**MSH2 (DNA mismatch repair protein Msh2), Bos taurus [Q3MHE4]**

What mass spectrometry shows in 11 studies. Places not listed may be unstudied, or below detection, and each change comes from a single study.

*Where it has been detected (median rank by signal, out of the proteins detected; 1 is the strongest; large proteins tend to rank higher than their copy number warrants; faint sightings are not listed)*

  MDBK cells [no. 500 of 3100 (1 study)]
  MDBK cells (Bos taurus with Caprine alphaherpesvirus 1) [no. 580 of 3100 (1 study)]
  blastocyst [no. 780 of 2200 (2 studies, 670 to 890)]
  testis [no. 1500 of 4400 (1 study)]
  myoblasts [no. 1900 of 4800 (1 study)]
  kidney [no. 2100 of 5200 (1 study)]
  arcuate nucleus [no. 2300 of 4300 (1 study)]
  granulosa cells [no. 2300 of 4100 (1 study)]
  anterior pituitary [no. 2300 of 3800 (1 study)]

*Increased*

  pools of 4 in vivo-developed embryos from Holstein donor cows | blastocyst vs 8-12 cell stage | 12x (n=4)

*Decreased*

  primary bovine myoblast lines derived from skeletal muscle and expanded in culture | conventional differentiation medium vs undifferentiated myoblasts in myoblast medium | 1.6x (n=2)

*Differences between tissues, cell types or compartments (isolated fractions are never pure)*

  Bos taurus decellularized extracellular matrix | ovarian cortex vs ovarian medulla | 1.6x higher (n=10)